## Whole-cell proteome of budding yeast expressing wild-type 1POK-YFP from a high-copy plasmid [1-395 of 3555]

Budding yeast cells expressed a YFP fusion of the bacterial homomeric protein 1POK from a high-copy plasmid, which gives stronger expression than a single-copy construct. The wild-type fusion serves as the reference for mutants that either form filaments of folded protein or misfold and aggregate. Whole cells were analysed by label-free shotgun proteomics.

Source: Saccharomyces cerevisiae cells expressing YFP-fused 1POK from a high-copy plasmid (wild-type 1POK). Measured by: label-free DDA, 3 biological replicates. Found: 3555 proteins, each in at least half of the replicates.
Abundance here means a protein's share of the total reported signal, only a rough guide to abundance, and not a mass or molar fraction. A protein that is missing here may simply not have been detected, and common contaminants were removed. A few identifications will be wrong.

symbol,name,share (%)
PDC1,Pyruvate decarboxylase isozyme 1,2.3
PGK1,Phosphoglycerate kinase,1.7
EFT1,Elongation factor 2,1.5
ENO2,Enolase 2,1.2
CDC19,Pyruvate kinase 1,1.1
RPS27A,Small ribosomal subunit protein eS27A,0.98
RPS4A,Small ribosomal subunit protein eS4A,0.95
RPS17A,Small ribosomal subunit protein eS17A,0.91
RPP0,Large ribosomal subunit protein uL10,0.83
TDH3,Glyceraldehyde-3-phosphate dehydrogenase 3,0.76
TEF1,Elongation factor 1-alpha,0.76
RPS3,Small ribosomal subunit protein uS3,0.75
MET6,5-methyltetrahydropteroyltriglutamate--homocysteine methyltransferase,0.74
ADH1,Alcohol dehydrogenase 1,0.62
RPS16A,Small ribosomal subunit protein uS9A,0.62
RPS13,Small ribosomal subunit protein uS15,0.6
TPI1,Triosephosphate isomerase,0.6
RPL20A,Large ribosomal subunit protein eL20A,0.57
RPL12A,Large ribosomal subunit protein uL11A,0.57
RPS7A,Small ribosomal subunit protein eS7A,0.56
ACT1,Actin,0.54
RPS12,Small ribosomal subunit protein eS12,0.54
RPS19A,Small ribosomal subunit protein eS19A,0.52
RPS25B,Small ribosomal subunit protein eS25B,0.51
FAS2,Fatty acid synthase subunit alpha,0.51
ASC1,Small ribosomal subunit protein RACK1,0.48
SSZ1,Ribosome-associated complex subunit SSZ1,0.48
ALD6,"Magnesium-activated aldehyde dehydrogenase, cytosolic",0.47
HHF1,Histone H4,0.47
RPL10,Large ribosomal subunit protein uL16,0.46
HSP60,"Heat shock protein 60, mitochondrial",0.42
GPM1,Phosphoglycerate mutase 1,0.4
RPL2A,Large ribosomal subunit protein uL2A,0.39
RPS5,Small ribosomal subunit protein uS7,0.39
VMA1,V-type proton ATPase catalytic subunit A,0.38
YEF3,Elongation factor 3A,0.38
FAS1,Fatty acid synthase subunit beta,0.38
RPP1A,Large ribosomal subunit protein P1A,0.37
URA2,Multifunctional protein URA2,0.36
ALA1,"Alanine--tRNA ligase, mitochondrial",0.35
PAB1,"Polyadenylate-binding protein, cytoplasmic and nuclear",0.35
RPL35A,Large ribosomal subunit protein uL29A,0.34
ACC1,Acetyl-CoA carboxylase,0.33
ENO1,Enolase 1,0.33
TAL1,Transaldolase,0.32
RPL27A,Large ribosomal subunit protein eL27A,0.31
SAH1,Adenosylhomocysteinase,0.31
TIF1,ATP-dependent RNA helicase eIF4A,0.31
ATP1,"ATP synthase subunit alpha, mitochondrial",0.31
PFK2,ATP-dependent 6-phosphofructokinase subunit beta,0.3
VMA2,V-type proton ATPase subunit B,0.3
PDI1,Protein disulfide-isomerase,0.3
LEU1,3-isopropylmalate dehydratase,0.3
CYS4,Cystathionine beta-synthase,0.29
ILS1,"Isoleucine--tRNA ligase, cytoplasmic",0.28
SSE1,Heat shock protein homolog SSE1,0.28
SOD1,Superoxide dismutase [Cu-Zn],0.28
RPS24A,Small ribosomal subunit protein eS24A,0.28
SHM2,"Serine hydroxymethyltransferase, cytosolic",0.27
KAP123,Importin subunit beta-4,0.27
PFK1,ATP-dependent 6-phosphofructokinase subunit alpha,0.27
PGI1,Glucose-6-phosphate isomerase,0.26
TKL1,Transketolase 1,0.26
GND1,"6-phosphogluconate dehydrogenase, decarboxylating 1",0.26
SEC53,Phosphomannomutase,0.26
VAS1,"Valine--tRNA ligase, mitochondrial",0.25
GUS1,"Glutamate--tRNA ligase, cytoplasmic",0.25
RPL5,Large ribosomal subunit protein uL18,0.25
RPL28,Large ribosomal subunit protein uL15,0.25
RPS23A,Small ribosomal subunit protein uS12A,0.25
THR4,Threonine synthase,0.25
TSA1,Peroxiredoxin TSA1,0.25
HSP104,Heat shock protein 104,0.24
FPR1,FK506-binding protein 1,0.24
RPS29A,Small ribosomal subunit protein uS14A,0.24
RPL3,Large ribosomal subunit protein uL3,0.24
TEF4,Elongation factor 1-gamma 2,0.24
RPS7B,Small ribosomal subunit protein eS7B,0.23
RPS14B,Small ribosomal subunit protein uS11B,0.23
POR1,Non-selective voltage-gated ion channel 1,0.23
RPS18A,Small ribosomal subunit protein uS13A,0.22
AHP1,Peroxiredoxin AHP1,0.22
RPL11A,Large ribosomal subunit protein uL5A,0.21
SCP160,Protein SCP160,0.21
ATP2,"ATP synthase subunit beta, mitochondrial",0.21
GCN1,eIF-2-alpha kinase activator GCN1,0.21
HSC82,ATP-dependent molecular chaperone HSC82,0.21
RPS6A,Small ribosomal subunit protein eS6A,0.21
TDH1,Glyceraldehyde-3-phosphate dehydrogenase 1,0.2
ERG10,Acetyl-CoA acetyltransferase,0.2
RPL1A,Large ribosomal subunit protein uL1A,0.2
HXK2,Hexokinase-2,0.2
DED1,ATP-dependent RNA helicase DED1,0.2
HOM6,Homoserine dehydrogenase,0.2
RPS8A,Small ribosomal subunit protein eS8A,0.2
ILV5,"Ketol-acid reductoisomerase, mitochondrial",0.19
RPL18A,Large ribosomal subunit protein eL18A,0.19
ZEO1,Protein ZEO1,0.19
GLY1,Low specificity L-threonine aldolase,0.19
RPS20,Small ribosomal subunit protein uS10,0.19
STI1,Heat shock protein STI1,0.18
CHC1,Clathrin heavy chain,0.18
CDC60,"Leucine--tRNA ligase, cytoplasmic",0.18
RPS2,Small ribosomal subunit protein uS5,0.18
HSP26,Heat shock protein 26,0.18
GRS1,"Glycine--tRNA ligase 1, mitochondrial",0.18
GLN4,Glutamine--tRNA ligase,0.18
RPL32,Large ribosomal subunit protein eL32,0.18
LSP1,Sphingolipid long chain base-responsive protein LSP1,0.18
SES1,"Serine--tRNA ligase, cytoplasmic",0.18
NIP1,Eukaryotic translation initiation factor 3 subunit C,0.18
RPL17A,Large ribosomal subunit protein uL22A,0.18
NOP56,Nucleolar protein 56,0.17
FRS1,Phenylalanine--tRNA ligase beta subunit,0.17
BGL2,"Glucan 1,3-beta-glucosidase",0.17
GDH1,NADP-specific glutamate dehydrogenase 1,0.17
RPL8B,Large ribosomal subunit protein eL8B,0.17
OLA1,Obg-like ATPase 1,0.17
RPG1,Eukaryotic translation initiation factor 3 subunit A,0.17
VMA5,V-type proton ATPase subunit C,0.16
SSA2,Heat shock protein SSA2,0.16
ARO1,Pentafunctional AROM polypeptide,0.16
KAR2,Endoplasmic reticulum chaperone BiP,0.16
NEW1,[NU+] prion formation protein 1,0.16
SIS1,Protein SIS1,0.15
UBA1,Ubiquitin-activating enzyme E1 1,0.15
ILV2,"Acetolactate synthase catalytic subunit, mitochondrial",0.15
SAR1,Small COPII coat GTPase SAR1,0.15
CYS3,Cystathionine gamma-lyase,0.15
SUB2,ATP-dependent RNA helicase SUB2,0.15
VPS1,Vacuolar protein sorting-associated protein 1,0.15
HSP10,"10 kDa heat shock protein, mitochondrial",0.15
CPR1,Peptidyl-prolyl cis-trans isomerase,0.15
CDC48,Cell division control protein 48,0.15
ADE6,Phosphoribosylformylglycinamidine synthase,0.15
ACS2,Acetyl-coenzyme A synthetase 2,0.15
RPL23A,Large ribosomal subunit protein uL14A,0.15
TMA19,Translationally-controlled tumor protein homolog,0.15
CLU1,Clustered mitochondria protein 1,0.14
ERG13,Hydroxymethylglutaryl-CoA synthase,0.14
RPL6A,Large ribosomal subunit protein eL6A,0.14
PRO2,Gamma-glutamyl phosphate reductase,0.14
KRS1,"Lysine--tRNA ligase, cytoplasmic",0.14
TRX2,Thioredoxin-2,0.14
RPN1,26S proteasome regulatory subunit RPN1,0.13
TCP1,T-complex protein 1 subunit alpha,0.13
MET17,Homocysteine/cysteine synthase,0.13
NSR1,Nuclear localization sequence-binding protein,0.13
ADE3,"C-1-tetrahydrofolate synthase, cytoplasmic",0.13
RPS1B,Small ribosomal subunit protein eS1B,0.13
MIR1,Mitochondrial phosphate carrier protein,0.12
OYE2,NADPH dehydrogenase 2,0.12
WTM1,Transcriptional modulator WTM1,0.12
SUP45,Eukaryotic peptide chain release factor subunit 1,0.12
RRP5,rRNA biogenesis protein RRP5,0.12
PSA1,Mannose-1-phosphate guanyltransferase,0.12
YHR020W,Putative proline--tRNA ligase YHR020W,0.12
RPL38,Large ribosomal subunit protein eL38,0.12
YDR341C,"Arginine--tRNA ligase, cytoplasmic",0.12
UGP1,UTP--glucose-1-phosphate uridylyltransferase,0.12
EGD2,Nascent polypeptide-associated complex subunit alpha,0.12
ERG20,Farnesyl pyrophosphate synthase,0.12
BFR1,Nuclear segregation protein BFR1,0.12
PIL1,Sphingolipid long chain base-responsive protein PIL1,0.12
TYS1,"Tyrosine--tRNA ligase, cytoplasmic",0.11
APE2,"Aminopeptidase 2, mitochondrial",0.11
EFB1,Elongation factor 1-beta,0.11
RPL26B,Large ribosomal subunit protein uL24B,0.11
RPL16B,Large ribosomal subunit protein uL13B,0.11
DAK1,Dihydroxyacetone kinase 1,0.11
GPP1,Glycerol-1-phosphate phosphohydrolase 1,0.11
49/69/298_1pok-wt,,0.11
ADO1,Adenosine kinase,0.11
GLT1,Glutamate synthase [NADH],0.11
COR1,"Cytochrome b-c1 complex subunit 1, mitochondrial",0.11
TRP5,Tryptophan synthase,0.11
VTC4,Vacuolar transporter chaperone complex subunit 4,0.11
RPS29B,Small ribosomal subunit protein uS14B,0.1
48_YFP,,0.1
CAR2,Ornithine aminotransferase,0.1
RPS11A,Small ribosomal subunit protein uS17A,0.1
CPA2,Carbamoyl phosphate synthase arginine-specific large chain,0.1
ADK1,Adenylate kinase,0.1
YMR226C,NADP-dependent 3-hydroxy acid dehydrogenase,0.1
ARO8,Aromatic/aminoadipate aminotransferase 1,0.1
ADE57,"Bifunctional purine biosynthetic protein ADE5,7",0.1
RPN2,26S proteasome regulatory subunit RPN2,0.1
HSP12,12 kDa heat shock protein,0.1
RPS22A,Small ribosomal subunit protein uS8A,0.1
CCT8,T-complex protein 1 subunit theta,0.1
DPS1,"Aspartate--tRNA ligase, cytoplasmic",0.1
QCR2,"Cytochrome b-c1 complex subunit 2, mitochondrial",0.1
SSA1,Heat shock protein SSA1,0.099
MES1,"Methionine--tRNA ligase, cytoplasmic",0.099
CCT7,T-complex protein 1 subunit eta,0.098
RPL25,Large ribosomal subunit protein uL23,0.098
ILV3,"Dihydroxy-acid dehydratase, mitochondrial",0.098
GLK1,Glucokinase-1,0.097
YDL124W,NADPH-dependent alpha-keto amide reductase,0.097
MBF1,Multiprotein-bridging factor 1,0.095
PHO88,SRP-independent targeting protein 3,0.095
ARG4,Argininosuccinate lyase,0.095
GUA1,GMP synthase [glutamine-hydrolyzing],0.095
MMF1,"Protein MMF1, mitochondrial",0.095
CCT2,T-complex protein 1 subunit beta,0.094
SEC23,Protein transport protein SEC23,0.093
TPM1,Tropomyosin-1,0.093
PET9,"ADP,ATP carrier protein 2",0.093
RPL30,Large ribosomal subunit protein eL30,0.092
ADH3,"Alcohol dehydrogenase 3, mitochondrial",0.091
ATP5,"ATP synthase subunit 5, mitochondrial",0.091
PMA1,Plasma membrane ATPase 1,0.09
SAC6,Fimbrin,0.09
RPA190,DNA-directed RNA polymerase I subunit RPA190,0.09
XRN1,5'-3' exoribonuclease 1,0.09
TRX1,Thioredoxin-1,0.09
GVP36,Protein GVP36,0.089
CPR6,Peptidyl-prolyl cis-trans isomerase CPR6,0.089
ADE13,Adenylosuccinate lyase,0.088
FUN12,Eukaryotic translation initiation factor 5B,0.088
IPP1,Inorganic pyrophosphatase,0.088
SEC21,Coatomer subunit gamma,0.087
YNL247W,Cysteine--tRNA ligase,0.087
BAT1,"Branched-chain-amino-acid aminotransferase, mitochondrial",0.086
RPN9,26S proteasome regulatory subunit RPN9,0.085
LIA1,Deoxyhypusine hydroxylase,0.085
SSC1,"Import motor subunit, mitochondrial",0.084
APT1,Adenine phosphoribosyltransferase 1,0.084
MDN1,Midasin,0.084
MDH1,"Malate dehydrogenase, mitochondrial",0.084
PRE5,Proteasome subunit alpha type-6,0.083
FAA1,Long-chain-fatty-acid--CoA ligase 1,0.082
VTC3,Vacuolar transporter chaperone 3 complex subunit 3,0.082
VMA13,V-type proton ATPase subunit H,0.08
FUR1,Uracil phosphoribosyltransferase,0.08
POL30,Proliferating cell nuclear antigen,0.08
ARB1,ABC transporter ATP-binding protein ARB1,0.08
HHT1,Histone H3,0.08
NCL1,Multisite-specific tRNA:(cytosine-C(5))-methyltransferase,0.08
SGT2,Small glutamine-rich tetratricopeptide repeat-containing protein 2,0.079
AAT2,"Aspartate aminotransferase, cytoplasmic",0.079
DED81,"Asparagine--tRNA ligase, cytoplasmic",0.079
NOP1,rRNA 2'-O-methyltransferase fibrillarin,0.079
THS1,"Threonine--tRNA ligase, cytoplasmic",0.078
IDP1,"Isocitrate dehydrogenase [NADP], mitochondrial",0.078
ADE12,Adenylosuccinate synthetase,0.078
PGM2,Phosphoglucomutase 2,0.077
APA1,Protein APA1,0.077
NOP58,Nucleolar protein 58,0.077
HIS4,Histidine biosynthesis trifunctional protein,0.077
STM1,Suppressor protein STM1,0.076
LEU4,2-isopropylmalate synthase,0.076
ASN2,Asparagine synthetase [glutamine-hydrolyzing] 2,0.076
COF1,Cofilin,0.076
CCT3,T-complex protein 1 subunit gamma,0.076
PRT1,Eukaryotic translation initiation factor 3 subunit B,0.076
DBP2,ATP-dependent RNA helicase DBP2,0.076
RLI1,Translation initiation factor RLI1,0.075
HSP82,ATP-dependent molecular chaperone HSP82,0.075
ADE1,Phosphoribosylaminoimidazole-succinocarboxamide synthase,0.075
HOM2,Aspartate-semialdehyde dehydrogenase,0.075
ZWF1,Glucose-6-phosphate 1-dehydrogenase,0.074
GCD11,Eukaryotic translation initiation factor 2 subunit gamma,0.074
RPL17B,Large ribosomal subunit protein uL22B,0.074
PDA1,"Pyruvate dehydrogenase E1 component subunit alpha, mitochondrial",0.073
TSL1,Trehalose synthase complex regulatory subunit TSL1,0.073
BMH1,Protein BMH1,0.073
SEC31,Protein transport protein SEC31,0.073
SEC13,Protein transport protein SEC13,0.073
THR1,Homoserine kinase,0.072
TIF34,Eukaryotic translation initiation factor 3 subunit I,0.072
RPS1A,Small ribosomal subunit protein eS1A,0.072
CRM1,Exportin-1,0.071
YDJ1,Mitochondrial protein import protein MAS5,0.071
PMI40,Mannose-6-phosphate isomerase,0.071
GCN20,Protein GCN20,0.071
GET3,ATPase GET3,0.071
URA7,CTP synthase 1,0.071
LPD1,"Dihydrolipoyl dehydrogenase, mitochondrial",0.071
ATP3,"ATP synthase subunit gamma, mitochondrial",0.071
HXK1,Hexokinase-1,0.07
ALD4,"Potassium-activated aldehyde dehydrogenase, mitochondrial",0.07
SER1,Phosphoserine aminotransferase,0.07
HMF1,Protein HMF1,0.07
ADE17,Bifunctional purine biosynthesis protein ADE17,0.07
FBA1,Fructose-bisphosphate aldolase,0.07
SNU13,13 kDa ribonucleoprotein-associated protein,0.07
ILV1,"Threonine dehydratase, mitochondrial",0.07
RNR4,Ribonucleoside-diphosphate reductase small chain 2,0.069
KES1,Oxysterol-binding protein homolog 4,0.069
GUK1,Guanylate kinase,0.068
LAT1,"Dihydrolipoyllysine-residue acetyltransferase component of pyruvate dehydrogenase complex, mitochondrial",0.068
MLC1,Myosin light chain 1,0.068
SAM2,S-adenosylmethionine synthase 2,0.067
TIF3,Eukaryotic translation initiation factor 4B,0.067
SPT16,FACT complex subunit SPT16,0.067
CAM1,Elongation factor 1-gamma 1,0.067
NCP1,NADPH--cytochrome P450 reductase,0.067
RPP2B,Large ribosomal subunit protein P2B,0.067
VPH1,"V-type proton ATPase subunit a, vacuolar isoform",0.067
ADE16,Bifunctional purine biosynthesis protein ADE16,0.066
VTC2,Vacuolar transporter chaperone complex subunit 2,0.066
DBP5,ATP-dependent RNA helicase DBP5,0.066
PDB1,"Pyruvate dehydrogenase E1 component subunit beta, mitochondrial",0.065
RPO21,DNA-directed RNA polymerase II subunit RPB1,0.065
SRV2,Adenylyl cyclase-associated protein,0.065
RPL43A,Large ribosomal subunit protein eL43A,0.065
VMA4,V-type proton ATPase subunit E,0.065
GFA1,Glutamine--fructose-6-phosphate aminotransferase [isomerizing],0.065
ZUO1,Zuotin,0.064
HRI1,Protein HRI1,0.064
CCT4,T-complex protein 1 subunit delta,0.064
MIS1,"C-1-tetrahydrofolate synthase, mitochondrial",0.063
YNK1,Nucleoside diphosphate kinase,0.063
SEC27,Coatomer subunit beta',0.063
RPB2,DNA-directed RNA polymerase II subunit RPB2,0.063
ASN1,Asparagine synthetase [glutamine-hydrolyzing] 1,0.063
RPL16A,Large ribosomal subunit protein uL13A,0.063
GPH1,Glycogen phosphorylase,0.063
AAH1,Adenine deaminase,0.062
RPL26A,Large ribosomal subunit protein uL24A,0.062
KGD1,"2-oxoglutarate dehydrogenase, mitochondrial",0.062
TOM70,Mitochondrial import receptor subunit TOM70,0.062
RVB2,RuvB-like protein 2,0.061
PAA1,Polyamine N-acetyltransferase 1,0.061
LSC1,"Succinate--CoA ligase [ADP-forming] subunit alpha, mitochondrial",0.061
ACO1,"Aconitate hydratase, mitochondrial",0.061
EDE1,EH domain-containing and endocytosis protein 1,0.061
MRP8,Uncharacterized protein MRP8,0.061
RNA1,Ran GTPase-activating protein 1,0.061
NPT1,Nicotinate phosphoribosyltransferase,0.061
TPS1,"Alpha,alpha-trehalose-phosphate synthase [UDP-forming] 56 kDa subunit",0.061
SEC14,SEC14 cytosolic factor,0.061
SHM1,"Serine hydroxymethyltransferase, mitochondrial",0.06
RPC40,DNA-directed RNA polymerases I and III subunit RPAC1,0.06
FRS2,Phenylalanine--tRNA ligase alpha subunit,0.06
RPL19A,Large ribosomal subunit protein eL19A,0.06
SPT6,Transcription elongation factor SPT6,0.06
HNT1,Adenosine 5'-monophosphoramidase HNT1,0.059
PRP43,Pre-mRNA-splicing factor ATP-dependent RNA helicase PRP43,0.059
RPT3,26S proteasome regulatory subunit 6B homolog,0.059
ATP4,"ATP synthase subunit 4, mitochondrial",0.059
URA1,Dihydroorotate dehydrogenase (fumarate),0.058
HIS1,ATP phosphoribosyltransferase,0.058
CCT6,T-complex protein 1 subunit zeta,0.058
RPL22A,Large ribosomal subunit protein eL22A,0.058
HTS1,"Histidine--tRNA ligase, mitochondrial",0.058
SFB3,SED5-binding protein 3,0.058
EIS1,Eisosome protein 1,0.058
ALD5,"Aldehyde dehydrogenase 5, mitochondrial",0.057
RPN7,26S proteasome regulatory subunit RPN7,0.057
HIS7,Imidazole glycerol phosphate synthase hisHF,0.057
SEC26,Coatomer subunit beta,0.056
DUG1,Cys-Gly metallodipeptidase DUG1,0.056
CDC33,Eukaryotic translation initiation factor 4E,0.056
RPT1,26S proteasome regulatory subunit 7 homolog,0.056
RRP12,Ribosomal RNA-processing protein 12,0.056
SUI2,Eukaryotic translation initiation factor 2 subunit alpha,0.056
SEC7,ADP-ribosylation factor guanine nucleotide-exchange factor SEC7,0.055
TRP2,Anthranilate synthase component 1,0.055
TOM40,Mitochondrial import receptor subunit TOM40,0.055
TRR1,Thioredoxin reductase 1,0.055
ALO1,"D-arabinono-1,4-lactone oxidase",0.055
ABF2,"ARS-binding factor 2, mitochondrial",0.055
ARG7,"Arginine biosynthesis bifunctional protein ArgJ, mitochondrial",0.055
ABP1,Actin-binding protein,0.054
SUP35,Eukaryotic peptide chain release factor GTP-binding subunit,0.054
ERG9,Squalene synthase ERG9,0.054
LYS12,"Homoisocitrate dehydrogenase, mitochondrial",0.054
TUB2,Tubulin beta chain,0.053
IMD3,Inosine-5'-monophosphate dehydrogenase 3,0.053
SAC1,Phosphatidylinositol-3-phosphatase SAC1,0.053
GRE3,NADPH-dependent aldose reductase GRE3,0.053
RPL6B,Large ribosomal subunit protein eL6B,0.053
RPN5,26S proteasome regulatory subunit RPN5,0.053
SPE3,Spermidine synthase SPE3,0.053
DPM1,Dolichol-phosphate mannosyltransferase,0.053
DYS1,Deoxyhypusine synthase,0.053
RSP5,E3 ubiquitin-protein ligase RSP5,0.053
UTP10,U3 small nucleolar RNA-associated protein 10,0.053
ARC1,tRNA-aminoacylation cofactor ARC1,0.053
GRX1,Glutaredoxin-1,0.053
FRD1,Fumarate reductase 1,0.053
SPF1,Endoplasmic reticulum transmembrane helix translocase,0.052
ADH4,Alcohol dehydrogenase 4,0.052
RPN11,Ubiquitin carboxyl-terminal hydrolase RPN11,0.052
HCR1,Eukaryotic translation initiation factor 3 subunit J,0.051
NPL3,Serine/arginine (SR)-type shuttling mRNA binding protein NPL3,0.051
YRB1,Ran-specific GTPase-activating protein 1,0.051
TCB3,Tricalbin-3,0.051
IKI3,Elongator complex protein 1,0.051
MDH3,"Malate dehydrogenase, peroxisomal",0.051
ECM29,Proteasome component ECM29,0.051
SXM1,Importin beta SMX1,0.051
SCL1,Proteasome subunit alpha type-1,0.051

Pyruvate decarboxylase, phosphoglycerate kinase, elongation factor 2 and enolase head the list, followed by ribosomal proteins. This is the usual picture for fermenting yeast.